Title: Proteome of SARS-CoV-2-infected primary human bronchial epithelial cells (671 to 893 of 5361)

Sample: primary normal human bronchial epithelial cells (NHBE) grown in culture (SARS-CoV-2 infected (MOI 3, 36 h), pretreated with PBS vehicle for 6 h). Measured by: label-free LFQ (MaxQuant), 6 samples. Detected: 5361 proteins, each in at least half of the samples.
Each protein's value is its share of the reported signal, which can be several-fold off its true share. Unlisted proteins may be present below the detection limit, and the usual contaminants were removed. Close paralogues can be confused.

gene	name	matched species	amount (%)
GIPC1	PDZ domain-containing protein GIPC1	Homo sapiens	0.022
FHL2	Four and a half LIM domains protein 2	Homo sapiens	0.022
DSG2	Desmoglein-2	Homo sapiens	0.022
TRIM4	E3 ubiquitin-protein ligase TRIM4	Homo sapiens	0.022
PXDN	Peroxidasin homolog	Homo sapiens	0.022
ACSL3	Fatty acid CoA ligase Acsl3	Homo sapiens	0.022
TMED2	Transmembrane emp24 domain-containing protein 2	Homo sapiens	0.022
ACADVL	Very long-chain specific acyl-CoA dehydrogenase, mitochondrial	Homo sapiens	0.022
ETFA	Electron transfer flavoprotein subunit alpha, mitochondrial	Homo sapiens	0.022
CARS1	Cysteine--tRNA ligase, cytoplasmic	Homo sapiens	0.022
EFHD2	EF-hand domain-containing protein D2	Homo sapiens	0.021
TRIP6	Thyroid receptor-interacting protein 6	Homo sapiens	0.021
RAD23B	UV excision repair protein RAD23 homolog B	Homo sapiens	0.021
RANBP1	Ran-specific GTPase-activating protein	Homo sapiens	0.021
RAB1B	Ras-related protein Rab-1B	Homo sapiens	0.021
NDRG2	Protein NDRG2	Homo sapiens	0.021
YARS1	Tyrosine--tRNA ligase, cytoplasmic	Homo sapiens	0.021
PEA15	Astrocytic phosphoprotein PEA-15	Homo sapiens	0.021
XPO1	Exportin-1	Homo sapiens	0.021
NARS1	Asparagine--tRNA ligase, cytoplasmic	Homo sapiens	0.021
RAI14	Ankycorbin	Homo sapiens	0.021
EIF4H	Eukaryotic translation initiation factor 4H	Homo sapiens	0.021
TPD52L2	Tumor protein D54	Homo sapiens	0.021
IL1A	Interleukin-1 alpha	Homo sapiens	0.021
S100P	Protein S100-P	Homo sapiens	0.021
USP14	Ubiquitin carboxyl-terminal hydrolase 14	Homo sapiens	0.021
HSPG2	Basement membrane-specific heparan sulfate proteoglycan core protein	Homo sapiens	0.021
RPS21	Small ribosomal subunit protein eS21	Homo sapiens	0.021
NFKB2	Nuclear factor NF-kappa-B p100 subunit	Homo sapiens	0.021
NUTF2	Nuclear transport factor 2	Homo sapiens	0.021
LMNB2	Lamin-B2	Homo sapiens	0.021
TXNRD1	Thioredoxin reductase 1, cytoplasmic	Homo sapiens	0.021
EPS8L2	Epidermal growth factor receptor kinase substrate 8-like protein 2	Homo sapiens	0.021
HSPA4L	Heat shock 70 kDa protein 4L	Homo sapiens	0.021
RPS27	Small ribosomal subunit protein eS27	Homo sapiens	0.021
LMAN2	Vesicular integral-membrane protein VIP36	Homo sapiens	0.021
DDX6	Probable ATP-dependent RNA helicase DDX6	Homo sapiens	0.021
MAP2	Microtubule-associated protein 2	Homo sapiens	0.021
CRYZ	Quinone oxidoreductase	Homo sapiens	0.021
PSMD3	26S proteasome non-ATPase regulatory subunit 3	Homo sapiens	0.02
SNRNP70	U1 small nuclear ribonucleoprotein 70 kDa	Homo sapiens	0.02
PSMA2	Proteasome subunit alpha type-2	Homo sapiens	0.02
SAR1A	Small COPII coat GTPase SAR1A	Homo sapiens	0.02
PSMA3	Proteasome subunit alpha type-3	Homo sapiens	0.02
ERP44	Endoplasmic reticulum resident protein 44	Homo sapiens	0.02
SWAP70	Switch-associated protein 70	Homo sapiens	0.02
PICALM	Phosphatidylinositol-binding clathrin assembly protein	Homo sapiens	0.02
LCN2	Neutrophil gelatinase-associated lipocalin	Homo sapiens	0.02
AK2	Adenylate kinase 2, mitochondrial	Homo sapiens	0.02
ALCAM	CD166 antigen	Homo sapiens	0.02
EGFR	Epidermal growth factor receptor	Homo sapiens	0.02
DDT/DDTL	D-dopachrome decarboxylase	Homo sapiens	0.02
RAB14	Ras-related protein Rab-14	Homo sapiens	0.02
PAFAH1B1	Platelet-activating factor acetylhydrolase IB subunit beta	Homo sapiens	0.02
A2ML1	Alpha-2-macroglobulin-like protein 1	Homo sapiens	0.02
PPP1R13L	RelA-associated inhibitor	Homo sapiens	0.02
ARL8B	ADP-ribosylation factor-like protein 8B	Homo sapiens	0.02
PGM3	Phosphoacetylglucosamine mutase	Homo sapiens	0.02
ARPC3	Actin-related protein 2/3 complex subunit 3	Homo sapiens	0.02
KHDRBS1	KH domain-containing, RNA-binding, signal transduction-associated protein 1	Homo sapiens	0.02
SEC16A	Protein transport protein Sec16A	Homo sapiens	0.02
VAMP8	Vesicle-associated membrane protein 8	Homo sapiens	0.02
SRSF1	Serine/arginine-rich splicing factor 1	Homo sapiens	0.02
RAB10	Ras-related protein Rab-10	Homo sapiens	0.02
UBQLN1	Ubiquilin-1	Homo sapiens	0.02
UBAP2L	Ubiquitin-associated protein 2-like	Homo sapiens	0.02
MICALL1	MICAL-like protein 1	Homo sapiens	0.02
PSMC2	26S proteasome regulatory subunit 7	Homo sapiens	0.02
ACTBL2	Beta-actin-like protein 2	Homo sapiens	0.02
IGF2BP2	Insulin-like growth factor 2 mRNA-binding protein 2	Homo sapiens	0.02
CAPZA2	F-actin-capping protein subunit alpha-2	Homo sapiens	0.02
GOLGB1	Golgin subfamily B member 1	Homo sapiens	0.02
SULT2B1	Sulfotransferase 2B1	Homo sapiens	0.02
ACACA	Acetyl-CoA carboxylase 1	Homo sapiens	0.02
RAB1A	Ras-related protein Rab-1A	Homo sapiens	0.019
SLC2A1	Solute carrier family 2, facilitated glucose transporter member 1	Homo sapiens	0.019
PSMA7	Proteasome subunit alpha type-7	Homo sapiens	0.019
SRSF7	Serine/arginine-rich splicing factor 7	Homo sapiens	0.019
GART	Trifunctional purine biosynthetic protein adenosine-3	Homo sapiens	0.019
APP	Amyloid-beta precursor protein	Homo sapiens	0.019
F3	Tissue factor	Homo sapiens	0.019
SEC23A	Protein transport protein Sec23A	Homo sapiens	0.019
CDH3	Cadherin-3	Homo sapiens	0.019
ATP6V1B2	V-type proton ATPase subunit B, brain isoform	Homo sapiens	0.019
SMS	Spermine synthase	Homo sapiens	0.019
SKP1	S-phase kinase-associated protein 1	Homo sapiens	0.019
G3BP2	Ras GTPase-activating protein-binding protein 2	Homo sapiens	0.019
EIF3F	Eukaryotic translation initiation factor 3 subunit F	Homo sapiens	0.019
CSNK2A1/CSNK2A3	Casein kinase II subunit alpha	Homo sapiens	0.019
EIF4G2	Eukaryotic translation initiation factor 4 gamma 2	Homo sapiens	0.019
RBMX	RNA-binding motif protein, X chromosome	Homo sapiens	0.019
STRN	Striatin	Homo sapiens	0.019
CTPS1	CTP synthase 1	Homo sapiens	0.019
DDX17	Probable ATP-dependent RNA helicase DDX17	Homo sapiens	0.019
CAPRIN1	Caprin-1	Homo sapiens	0.019
DLG1	Disks large homolog 1	Homo sapiens	0.019
HMGA1	High mobility group protein HMG-I/HMG-Y	Homo sapiens	0.019
DYNC1LI2	Cytoplasmic dynein 1 light intermediate chain 2	Homo sapiens	0.019
RPS11	Small ribosomal subunit protein uS17	Homo sapiens	0.019
PKP2	Plakophilin-2	Homo sapiens	0.019
XPNPEP1	Xaa-Pro aminopeptidase 1	Homo sapiens	0.019
P4HA2	Prolyl 4-hydroxylase subunit alpha-2	Homo sapiens	0.019
PGM1	Phosphoglucomutase-1	Homo sapiens	0.019
GLRX	Glutaredoxin-1	Homo sapiens	0.019
UGGT1	UDP-glucose:glycoprotein glucosyltransferase 1	Homo sapiens	0.019
SAMD9	Sterile alpha motif domain-containing protein 9	Homo sapiens	0.018
PRPF8	Pre-mRNA-processing-splicing factor 8	Homo sapiens	0.018
RUVBL1	RuvB-like 1	Homo sapiens	0.018
MAPRE1	Microtubule-associated protein RP/EB family member 1	Homo sapiens	0.018
SSR4	Translocon-associated protein subunit delta	Homo sapiens	0.018
SRSF3	Serine/arginine-rich splicing factor 3	Homo sapiens	0.018
UPF1	Regulator of nonsense transcripts 1	Homo sapiens	0.018
GLUL	Glutamine synthetase	Homo sapiens	0.018
CA2	Carbonic anhydrase 2	Homo sapiens	0.018
HEXB	Beta-hexosaminidase subunit beta	Homo sapiens	0.018
TTLL12	Tubulin--tyrosine ligase-like protein 12	Homo sapiens	0.018
NUMA1	Nuclear mitotic apparatus protein 1	Homo sapiens	0.018
CUL4A	Cullin-4A	Homo sapiens	0.018
ABI1	Abl interactor 1	Homo sapiens	0.018
CLINT1	Clathrin interactor 1	Homo sapiens	0.018
RPL35	Large ribosomal subunit protein uL29	Homo sapiens	0.018
IL18	Interleukin-18	Homo sapiens	0.018
RHOA	Transforming protein RhoA	Homo sapiens	0.018
SRRM2	Serine/arginine repetitive matrix protein 2	Homo sapiens	0.018
ARPC5	Actin-related protein 2/3 complex subunit 5	Homo sapiens	0.018
TRIM25	E3 ubiquitin/ISG15 ligase TRIM25	Homo sapiens	0.018
EIF3G	Eukaryotic translation initiation factor 3 subunit G	Homo sapiens	0.018
EHBP1L1	EH domain-binding protein 1-like protein 1	Homo sapiens	0.018
IARS2	Isoleucine--tRNA ligase, mitochondrial	Homo sapiens	0.018
RUVBL2	RuvB-like 2	Homo sapiens	0.018
DHX15	ATP-dependent RNA helicase DHX15	Homo sapiens	0.018
ARF4	ADP-ribosylation factor 4	Homo sapiens	0.018
HNRNPA0	Heterogeneous nuclear ribonucleoprotein A0	Homo sapiens	0.018
SNRNP200	U5 small nuclear ribonucleoprotein 200 kDa helicase	Homo sapiens	0.018
RALA	Ras-related protein Ral-A	Homo sapiens	0.018
ANXA7	Annexin A7	Homo sapiens	0.018
RBM14	RNA-binding protein 14	Homo sapiens	0.017
HNRNPR	Heterogeneous nuclear ribonucleoprotein R	Homo sapiens	0.017
YAP1	Transcriptional coactivator YAP1	Homo sapiens	0.017
ELAVL1	ELAV-like protein 1	Homo sapiens	0.017
LSS	Lanosterol synthase	Homo sapiens	0.017
MVD	Diphosphomevalonate decarboxylase	Homo sapiens	0.017
CARHSP1	Calcium-regulated heat-stable protein 1	Homo sapiens	0.017
UAP1	UDP-N-acetylhexosamine pyrophosphorylase	Homo sapiens	0.017
9b	ORF9b protein	Severe acute respiratory syndrome coronavirus 2	0.017
IDI1	Isopentenyl-diphosphate Delta-isomerase 1	Homo sapiens	0.017
CCDC47	PAT complex subunit CCDC47	Homo sapiens	0.017
TSN	Translin	Homo sapiens	0.017
RAB2A	Ras-related protein Rab-2A	Homo sapiens	0.017
ADIRF	Adipogenesis regulatory factor	Homo sapiens	0.017
TECR	Very-long-chain enoyl-CoA reductase	Homo sapiens	0.017
MYO1E	Unconventional myosin-Ie	Homo sapiens	0.017
SPTBN2	Spectrin beta chain, non-erythrocytic 2	Homo sapiens	0.017
ARPC1A	Actin-related protein 2/3 complex subunit 1A	Homo sapiens	0.017
MAT2A	S-adenosylmethionine synthase isoform type-2	Homo sapiens	0.017
HMGB3	High mobility group protein B3	Homo sapiens	0.017
EMD	Emerin	Homo sapiens	0.017
CAD	Multifunctional protein CAD	Homo sapiens	0.017
RBBP4	Histone-binding protein RBBP4	Homo sapiens	0.017
CACYBP	Calcyclin-binding protein	Homo sapiens	0.017
BAIAP2	BAR/IMD domain-containing adapter protein 2	Homo sapiens	0.017
TRIP10	Cdc42-interacting protein 4	Homo sapiens	0.017
CYGB	Cytoglobin	Homo sapiens	0.017
TNPO1	Transportin-1	Homo sapiens	0.017
EIF4E	Eukaryotic translation initiation factor 4E	Homo sapiens	0.017
PTPN12	Tyrosine-protein phosphatase non-receptor type 12	Homo sapiens	0.017
APMAP	Adipocyte plasma membrane-associated protein	Homo sapiens	0.017
B2M	Beta-2-microglobulin	Homo sapiens	0.017
ITGAV	Integrin alpha-V	Homo sapiens	0.017
SPAG9	C-Jun-amino-terminal kinase-interacting protein 4	Homo sapiens	0.017
PLCD1	1-phosphatidylinositol 4,5-bisphosphate phosphodiesterase delta-1	Homo sapiens	0.017
AIMP1	Aminoacyl tRNA synthase complex-interacting multifunctional protein 1	Homo sapiens	0.017
POR	NADPH--cytochrome P450 reductase	Homo sapiens	0.016
PPP3CA	Protein phosphatase 3 catalytic subunit alpha	Homo sapiens	0.016
MANF	Mesencephalic astrocyte-derived neurotrophic factor	Homo sapiens	0.016
KCTD12	BTB/POZ domain-containing protein KCTD12	Homo sapiens	0.016
GPD2	Glycerol-3-phosphate dehydrogenase, mitochondrial	Homo sapiens	0.016
EIF3D	Eukaryotic translation initiation factor 3 subunit D	Homo sapiens	0.016
ALDH18A1	Delta-1-pyrroline-5-carboxylate synthase	Homo sapiens	0.016
KLC1	Kinesin light chain 1	Homo sapiens	0.016
LRPAP1	Alpha-2-macroglobulin receptor-associated protein	Homo sapiens	0.016
PRRC2C	Protein PRRC2C	Homo sapiens	0.016
CSDE1	Cold shock domain-containing protein E1	Homo sapiens	0.016
BAG6	Large proline-rich protein BAG6	Homo sapiens	0.016
MARS1	Methionine--tRNA ligase, cytoplasmic	Homo sapiens	0.016
HLA-A	HLA class I histocompatibility antigen, A alpha chain	Homo sapiens	0.016
RANGAP1	Ran GTPase-activating protein 1	Homo sapiens	0.016
HNRNPUL2	Heterogeneous nuclear ribonucleoprotein U-like protein 2	Homo sapiens	0.016
EIF2S2	Eukaryotic translation initiation factor 2 subunit 2	Homo sapiens	0.016
COX4I1	Cytochrome c oxidase subunit 4 isoform 1, mitochondrial	Homo sapiens	0.016
LARS1	Leucine--tRNA ligase, cytoplasmic	Homo sapiens	0.016
CD63	CD63 antigen	Homo sapiens	0.016
COL17A1	Collagen alpha-1(XVII) chain	Homo sapiens	0.016
PAFAH1B3	Platelet-activating factor acetylhydrolase IB subunit alpha1	Homo sapiens	0.016
INPP4B	Inositol polyphosphate 4-phosphatase type II	Homo sapiens	0.016
PSMD14	26S proteasome non-ATPase regulatory subunit 14	Homo sapiens	0.016
SCARB2	Lysosome membrane protein 2	Homo sapiens	0.016
NCKAP1	Nck-associated protein 1	Homo sapiens	0.016
NOMO2/NOMO3	BOS complex subunit NOMO2	Homo sapiens	0.016
MYO18A	Unconventional myosin-XVIIIa	Homo sapiens	0.016
TOR1AIP1	Torsin-1A-interacting protein 1	Homo sapiens	0.016
RPL24	Large ribosomal subunit protein eL24	Homo sapiens	0.016
FHL1	Four and a half LIM domains protein 1	Homo sapiens	0.016
OXSR1	Serine/threonine-protein kinase OSR1	Homo sapiens	0.016
SQSTM1	Sequestosome-1	Homo sapiens	0.016
HADH	Hydroxyacyl-coenzyme A dehydrogenase, mitochondrial	Homo sapiens	0.016
DAZAP1	DAZ-associated protein 1	Homo sapiens	0.016
SLC16A3	Monocarboxylate transporter 4	Homo sapiens	0.016
P4HA1	Prolyl 4-hydroxylase subunit alpha-1	Homo sapiens	0.016
GRN	Progranulin	Homo sapiens	0.016
PPIF	Peptidyl-prolyl cis-trans isomerase F, mitochondrial	Homo sapiens	0.016
SLC25A1	Tricarboxylate transport protein, mitochondrial	Homo sapiens	0.016
PSMB2	Proteasome subunit beta type-2	Homo sapiens	0.015
SF3B2	Splicing factor 3B subunit 2	Homo sapiens	0.015
EFTUD2	116 kDa U5 small nuclear ribonucleoprotein component	Homo sapiens	0.015
DGKA	Diacylglycerol kinase alpha	Homo sapiens	0.015
PML	Protein PML	Homo sapiens	0.015
APEX1	DNA repair nuclease/redox regulator APEX1	Homo sapiens	0.015
RANBP2	E3 SUMO-protein ligase RanBP2	Homo sapiens	0.015
PSME2	Proteasome activator complex subunit 2	Homo sapiens	0.015
ALYREF	THO complex subunit 4	Homo sapiens	0.015
METAP1	Methionine aminopeptidase 1	Homo sapiens	0.015
ENAH	Protein enabled homolog	Homo sapiens	0.015